Protein content of untreated human A375 melanoma cells (1 to 565 of 6784)

A375 is a widely used human melanoma cell line that carries the BRAF V600E mutation. These cells were grown in culture and given only the DMSO vehicle for 24 hours before whole-cell proteins were extracted and measured by label-free mass spectrometry.

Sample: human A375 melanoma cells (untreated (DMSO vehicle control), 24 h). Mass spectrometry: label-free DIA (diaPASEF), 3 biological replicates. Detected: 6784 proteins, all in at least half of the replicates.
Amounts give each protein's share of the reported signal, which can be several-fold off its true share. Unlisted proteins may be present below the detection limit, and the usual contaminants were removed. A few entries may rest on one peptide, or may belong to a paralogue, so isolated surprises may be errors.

gene	share (%)	found in
PPIA	2.9	3/3
H4C1	0.64	3/3
HNRNPA1	0.62	3/3
VIM	0.61	3/3
CFL1	0.61	3/3
GAPDH	0.5	3/3
SRSF3	0.47	3/3
RPS21	0.47	3/3
HNRNPA2B1	0.45	3/3
H1-5	0.41	3/3
HSPE1	0.41	3/3
HNRNPK	0.4	3/3
TPM1	0.38	3/3
RPS28	0.37	3/3
ANP32B	0.37	3/3
RPS25	0.36	3/3
RPLP2	0.36	3/3
TXN	0.35	3/3
RPS12	0.34	3/3
PRDX1	0.33	3/3
PRDX6	0.33	3/3
TAGLN2	0.33	3/3
STIP1	0.33	3/3
LMNA	0.31	3/3
ENO1	0.31	3/3
RPS19	0.31	3/3
RPL23A	0.3	3/3
H2BC18	0.29	3/3
SQSTM1	0.29	3/3
PAFAH1B2	0.29	3/3
HSPA8	0.29	3/3
EIF4B	0.28	3/3
RPL27A	0.28	3/3
PFN1	0.28	3/3
SRSF7	0.28	3/3
PCBP1	0.27	3/3
RPS14	0.27	3/3
PARK7	0.27	3/3
SNRNP70	0.27	3/3
RPS16	0.27	3/3
ERP29	0.27	3/3
PRKCSH	0.27	3/3
RPS18	0.26	3/3
RPS9	0.26	3/3
HNRNPD	0.26	3/3
PTMA	0.25	3/3
STMN1	0.24	3/3
HNRNPC	0.24	3/3
YWHAB	0.24	3/3
C1QBP	0.23	3/3
HSPA9	0.23	3/3
DDX18	0.22	3/3
SRSF1	0.22	3/3
SERBP1	0.22	3/3
LDHB	0.22	3/3
TPM3	0.21	3/3
TXNDC12	0.21	3/3
S100A13	0.21	3/3
NCL	0.2	3/3
CALR	0.2	3/3
RPL4	0.2	3/3
HNRNPU	0.2	3/3
RPL36	0.2	3/3
EIF4H	0.2	3/3
LDHA	0.2	3/3
PDIA3	0.2	3/3
KHDRBS1	0.19	3/3
HNRNPA0	0.19	3/3
SFPQ	0.19	3/3
RPL31	0.19	3/3
YBX1	0.19	3/3
CLTA	0.19	3/3
ALDOA	0.19	3/3
PKM	0.19	3/3
RBM8A	0.19	3/3
RPL24	0.19	3/3
FAU	0.19	3/3
RNF123	0.18	3/3
LAMP2	0.18	3/3
TUBA1C	0.18	3/3
HSPA5	0.18	3/3
PCBP2	0.18	3/3
AHNAK	0.18	3/3
P4HB	0.18	3/3
ANXA1	0.18	3/3
MYL6	0.17	3/3
NPM1	0.17	3/3
PPIB	0.17	3/3
EIF1AX	0.17	3/3
RBM3	0.17	3/3
TUBB	0.17	3/3
HNRNPDL	0.17	3/3
LSM3	0.17	3/3
TPD52L2	0.16	3/3
MIF	0.16	3/3
RPS6	0.16	3/3
KHSRP	0.16	3/3
RPL14	0.16	3/3
ACTBL2	0.16	3/3
TPI1	0.16	3/3
PSAP	0.16	3/3
SF3B2	0.16	3/3
ODF2	0.16	3/3
PRDX5	0.15	3/3
FUS	0.15	3/3
HSP90AB1	0.15	3/3
MAGEA10	0.15	3/3
EEF1D	0.15	3/3
RPL17	0.15	3/3
MAP4	0.15	3/3
TBCA	0.15	3/3
ITPR2	0.15	3/3
TIMM13	0.15	3/3
PTGES3	0.15	3/3
SRSF6	0.15	3/3
SET	0.15	3/3
GAR1	0.15	3/3
COX5A	0.14	3/3
LRRC59	0.14	3/3
XRCC5	0.14	3/3
PEBP1	0.14	3/3
CTTN	0.14	3/3
ALYREF	0.14	3/3
CBX3	0.14	3/3
S100A11	0.14	3/3
CAMSAP2	0.14	3/3
EIF3J	0.14	3/3
FUBP1	0.13	3/3
HMGB1	0.13	3/3
RPL29	0.13	3/3
CNN3	0.13	3/3
ATP5F1D	0.13	3/3
ANXA2	0.13	3/3
HSP90AA1	0.13	3/3
CD44	0.13	3/3
RANBP1	0.13	3/3
EEF2	0.13	3/3
WASHC5	0.12	3/3
RPS3	0.12	3/3
SARNP	0.12	3/3
SRSF9	0.12	3/3
MDH2	0.12	3/3
STMN2	0.12	3/3
SNRPD2	0.12	3/3
CEP112	0.12	3/3
RPSA	0.12	3/3
EPRS1	0.12	3/3
RPS8	0.12	3/3
FKBP2	0.12	3/3
JPT2	0.12	3/3
RPL6	0.11	3/3
PFDN2	0.11	3/3
PGK1	0.11	3/3
SH3BGRL3	0.11	3/3
CAPRIN1	0.11	3/3
NOLC1	0.11	3/3
HNRNPM	0.11	3/3
YWHAZ	0.11	3/3
NDUFV2	0.11	3/3
DYNLRB1	0.11	3/3
G3BP1	0.11	3/3
RPL12	0.11	3/3
CHD6	0.11	3/3
ANXA5	0.11	3/3
HNRNPA3	0.11	3/3
DDX5	0.11	3/3
LASP1	0.11	3/3
ILF3	0.11	3/3
HMGB2	0.11	3/3
RPLP0	0.11	3/3
DDX6	0.11	3/3
RAD23B	0.11	3/3
ERH	0.11	3/3
MRPL49	0.11	3/3
TUBB4B	0.11	3/3
EEF1B2	0.1	3/3
HSPD1	0.1	3/3
LGALS1	0.1	3/3
NACA2	0.1	3/3
RPL13	0.1	3/3
AK2	0.1	3/3
DHX9	0.1	3/3
MANF	0.1	3/3
LSM4	0.1	3/3
ZYX	0.1	3/3
PDCD5	0.1	3/3
CNPY2	0.1	3/3
HNRNPAB	0.1	3/3
PCNP	0.1	3/3
VBP1	0.1	3/3
HDGF	0.1	3/3
PAFAH1B3	0.1	3/3
BOLA2	0.099	3/3
CAP1	0.099	3/3
TCOF1	0.099	3/3
PDLIM1	0.098	3/3
EIF4A1	0.098	3/3
SRP9	0.098	3/3
DNAH11	0.098	3/3
PDAP1	0.097	3/3
CAPNS1	0.096	3/3
MDH1	0.096	3/3
ELOB	0.096	3/3
RPS7	0.096	3/3
CALU	0.096	3/3
ATP6V1G1	0.096	3/3
RPL18	0.096	3/3
UFM1	0.095	3/3
RPS3A	0.095	3/3
YBX3	0.093	3/3
ATP5F1B	0.093	3/3
HSP90B1	0.092	3/3
RPL35	0.092	3/3
COX4I1	0.092	3/3
YWHAE	0.092	3/3
NASP	0.091	3/3
STAU1	0.091	3/3
GLO1	0.09	3/3
DST	0.09	3/3
CAPS	0.09	3/3
CYCS	0.09	3/3
MKI67	0.089	3/3
CHCHD2	0.088	3/3
GSTO1	0.088	3/3
MYL9	0.088	3/3
TXNDC17	0.087	3/3
BPNT2	0.087	3/3
RPS11	0.087	3/3
HMGB3	0.087	3/3
SH3PXD2B	0.087	3/3
PHB1	0.087	3/3
PRDX3	0.086	3/3
RPL3	0.085	3/3
RLIG1	0.085	3/3
RPS27	0.084	3/3
PLEC	0.084	3/3
DDX21	0.083	3/3
RRS1	0.083	3/3
RPL7A	0.083	3/3
RPL9	0.083	3/3
HMGA1	0.083	3/3
RPS10	0.083	3/3
GSTP1	0.082	3/3
RPL11	0.082	3/3
PSME1	0.081	3/3
ANXA6	0.08	3/3
PA2G4	0.08	3/3
RPS20	0.079	3/3
MARCKSL1	0.079	3/3
SNU13	0.079	3/3
SLC25A3	0.079	3/3
RPL22	0.079	3/3
SLIRP	0.078	3/3
COX5B	0.078	3/3
GRPEL1	0.078	3/3
EIF3G	0.078	3/3
NAP1L1	0.077	3/3
CANX	0.077	3/3
CLTB	0.076	3/3
GABPA	0.076	3/3
FBLL1	0.076	3/3
TKT	0.075	3/3
TPT1	0.075	3/3
CNBP	0.075	3/3
SH3KBP1	0.075	3/3
UBAP2L	0.074	3/3
ACTN4	0.074	3/3
CDC37	0.074	3/3
CPSF6	0.074	3/3
UQCRFS1	0.073	3/3
PSMD4	0.073	3/3
LUC7L2	0.073	3/3
PRDX2	0.073	3/3
S100A4	0.072	3/3
TCEA1	0.072	3/3
ATP1B1	0.072	3/3
RHOA	0.071	3/3
B2M	0.071	3/3
UBE2M	0.071	3/3
NONO	0.071	3/3
NUDC	0.071	3/3
VCP	0.07	3/3
PSMC3	0.07	3/3
TRA2A	0.07	3/3
BAG3	0.07	3/3
RPL7	0.069	3/3
PFDN5	0.069	3/3
UBXN1	0.068	3/3
SYNCRIP	0.068	3/3
ARL3	0.068	3/3
FIP1L1	0.068	3/3
TXLNA	0.068	3/3
TRIM28	0.067	3/3
APC	0.067	3/3
RPL8	0.067	3/3
ZRANB2	0.067	3/3
CAST	0.066	3/3
RPL23	0.066	3/3
JPT1	0.066	3/3
EIF3C	0.065	3/3
HP1BP3	0.065	3/3
SNRPD3	0.065	3/3
ANP32A	0.065	3/3
PSPC1	0.065	3/3
RAN	0.065	3/3
BSG	0.064	3/3
CD2AP	0.064	3/3
DEK	0.064	3/3
AIMP1	0.064	3/3
PPM1G	0.063	3/3
U2AF1	0.063	3/3
EEF1G	0.063	3/3
AK1	0.063	3/3
S100A10	0.063	3/3
HNRNPR	0.063	3/3
THRAP3	0.062	3/3
RPS2	0.062	3/3
FLNA	0.062	3/3
TIE1	0.061	3/3
SRP19	0.061	3/3
PPFIA1	0.061	3/3
RPL28	0.061	3/3
FKBP10	0.061	3/3
UBE2L3	0.061	3/3
SKP1	0.061	3/3
EBNA1BP2	0.061	3/3
UBE2V1	0.061	3/3
H1-0	0.06	3/3
NDUFA2	0.06	3/3
C11orf98	0.06	3/3
DDOST	0.06	3/3
RNPS1	0.06	3/3
U2AF2	0.059	3/3
DNAJA1	0.059	3/3
LAMP1	0.059	3/3
MARCKS	0.059	3/3
SF3B4	0.059	3/3
FABP5	0.058	3/3
SRRM1	0.058	3/3
CIAPIN1	0.058	3/3
EDC3	0.058	3/3
SRM	0.058	3/3
U2SURP	0.058	3/3
SSBP1	0.057	3/3
PHB2	0.057	3/3
TRMT112	0.057	3/3
ZNF622	0.057	3/3
YWHAQ	0.057	3/3
RTN4	0.057	3/3
CUTA	0.057	3/3
TRIOBP	0.057	3/3
RPS15A	0.056	3/3
SAFB2	0.056	3/3
MRPL12	0.056	3/3
NHP2	0.056	3/3
WBP11	0.055	3/3
PEA15	0.055	3/3
NOP2	0.055	3/3
ATP5F1A	0.055	3/3
CRKL	0.055	3/3
PABPC1	0.055	3/3
SF1	0.054	3/3
EIF6	0.054	3/3
KPNB1	0.054	3/3
CCT8	0.054	3/3
TXNDC5	0.054	3/3
NSFL1C	0.054	3/3
MYH10	0.053	3/3
PDIA6	0.053	3/3
TTC1	0.053	3/3
EFHD2	0.053	3/3
FASN	0.053	3/3
HLA-DRA	0.053	3/3
BTF3	0.053	3/3
HNRNPL	0.053	3/3
CNN2	0.053	3/3
SNRPC	0.052	3/3
HPCAL1	0.052	3/3
NENF	0.052	3/3
CCT6A	0.052	3/3
DBNL	0.052	3/3
PPA1	0.052	3/3
PRRC2C	0.052	3/3
DNAJB1	0.052	3/3
VDAC1	0.052	3/3
PFDN6	0.052	3/3
POGZ	0.052	3/3
CCT6B	0.051	3/3
PHC2	0.051	3/3
CD2BP2	0.051	3/3
CAPZB	0.051	3/3
CACYBP	0.051	3/3
RPL30	0.051	3/3
FBL	0.051	3/3
RACK1	0.051	3/3
PLS3	0.051	3/3
TOP1	0.051	3/3
HECTD4	0.051	3/3
TPD52	0.051	3/3
SF3B5	0.05	3/3
RPL27	0.05	3/3
DAZAP1	0.05	3/3
MYCBP	0.05	3/3
TRIO	0.05	3/3
SND1	0.05	3/3
SRRM2	0.05	3/3
IMPDH2	0.05	3/3
ANP32E	0.05	3/3
RCC2	0.05	3/3
RPL21	0.05	3/3
NDUFB3	0.049	3/3
RUVBL1	0.049	3/3
RPL38	0.049	3/3
SH3GL1	0.049	3/3
LMNB1	0.049	3/3
CLTC	0.049	3/3
EFTUD2	0.049	3/3
EIF4G1	0.049	3/3
NUFIP2	0.049	3/3
SNRPA1	0.049	3/3
RBM14	0.049	3/3
SRCIN1	0.049	3/3
EIF2S2	0.048	3/3
CCT3	0.048	3/3
TAF6	0.048	3/3
YWHAG	0.048	3/3
ARPC5L	0.048	3/3
RPS24	0.048	3/3
GSN	0.048	3/3
MIX23	0.048	3/3
RPL5	0.048	3/3
RAB7A	0.047	3/3
ATXN2L	0.047	3/3
ACIN1	0.047	3/3
CCDC124	0.047	3/3
ARPC4	0.047	3/3
TOMM34	0.047	3/3
CARHSP1	0.046	3/3
UBE2N	0.046	3/3
DDX17	0.046	3/3
PTMS	0.045	3/3
ENAH	0.045	3/3
NDUFAF2	0.045	3/3
FSCN1	0.045	3/3
ATP5PF	0.045	3/3
HDGFL2	0.045	3/3
SLC2A1	0.045	3/3
GDI2	0.044	3/3
PSMA6	0.044	3/3
ACTN1	0.044	3/3
SFXN3	0.044	3/3
RPS29	0.044	3/3
TUFM	0.044	3/3
CCT7	0.044	3/3
KNSTRN	0.044	3/3
ZFR	0.044	3/3
RSL1D1	0.044	3/3
TUBA4B	0.043	2/3
TMEM109	0.043	3/3
RCN1	0.043	3/3
PDIA4	0.043	3/3
PNN	0.043	3/3
PYM1	0.043	3/3
MUC5AC	0.043	3/3
CCT4	0.043	3/3
CMPK1	0.043	3/3
ATOX1	0.043	3/3
ITGB1	0.042	3/3
VDAC2	0.042	3/3
DBI	0.042	3/3
IMPA1	0.042	3/3
AIP	0.042	3/3
UQCRB	0.042	3/3
CLIC1	0.042	3/3
NES	0.041	3/3
HSPH1	0.041	3/3
CAPG	0.041	3/3
PSME3	0.041	3/3
IFTAP	0.041	3/3
CLNS1A	0.041	3/3
PSAT1	0.041	3/3
CCT2	0.041	3/3
SAFB	0.041	3/3
RBM28	0.041	3/3
XRCC6	0.041	3/3
ATP1A1	0.04	3/3
PSMC2	0.04	3/3
GTF2F2	0.04	3/3
PRPF40A	0.04	3/3
SRSF10	0.04	3/3
DCAF1	0.04	3/3
PSIP1	0.04	3/3
SLAIN2	0.04	3/3
RPL18A	0.039	3/3
RAD23A	0.039	3/3
PFDN4	0.039	3/3
USP48	0.039	3/3
HSPB1	0.039	3/3
RPL13A	0.039	3/3
UBE2C	0.039	3/3
GTF2F1	0.039	3/3
COA6	0.039	3/3
MTDH	0.039	3/3
TPM2	0.039	3/3
DCTN2	0.039	3/3
SEPTIN7	0.039	3/3
UBE2T	0.039	3/3
VASP	0.039	3/3
MATR3	0.039	3/3
SRI	0.039	3/3
EFCAB7	0.038	2/3
REXO4	0.038	3/3
CALD1	0.038	3/3
TRA2B	0.038	3/3
LUC7L3	0.038	3/3
ADRM1	0.038	3/3
MDC1	0.038	3/3
CIRBP	0.038	3/3
SMC4	0.038	3/3
HINT2	0.038	3/3
ACP1	0.038	3/3
ZNF207	0.038	3/3
GCSH	0.038	3/3
PDLIM4	0.038	3/3
CALB2	0.038	3/3
NUP50	0.037	3/3
NAP1L4	0.037	3/3
RRBP1	0.037	3/3
FKBP3	0.037	3/3
HNRNPH3	0.037	3/3
UBE2V2	0.037	3/3
UBA1	0.037	3/3
HCFC1	0.037	3/3
TARS1	0.037	3/3
ATP5PD	0.037	3/3
PGAM1	0.037	3/3
TFAM	0.037	3/3
MACROH2A1	0.037	3/3
GNG12	0.036	3/3
CD74	0.036	3/3
UBE2I	0.036	3/3
PGD	0.036	3/3
NELFA	0.036	3/3
SGTA	0.036	3/3
PSMA7	0.036	3/3
EIF3F	0.036	3/3
RPS4X	0.036	3/3
NT5DC3	0.036	3/3
SSH3	0.036	3/3
PYGB	0.036	3/3
PSMD6	0.036	3/3
RPL10A	0.036	3/3
ARHGDIA	0.036	3/3
DPY30	0.036	3/3
G3BP2	0.035	3/3
NDUFAB1	0.035	3/3
DLST	0.035	3/3
LRCH2	0.035	3/3
MYDGF	0.035	3/3
BCAP31	0.035	3/3
RPS13	0.035	3/3
SNX3	0.035	3/3
PSMD9	0.035	3/3
EIF3E	0.035	3/3
OTOL1	0.035	3/3

The most abundant proteins are the familiar core of a proliferating cultured cell: ribosomal proteins, hnRNPs, histones, chaperones such as HSPA8 and glycolytic enzymes such as GAPDH and ENO1. Vimentin ranks near the top, which fits the mesenchymal-like character of melanoma cells.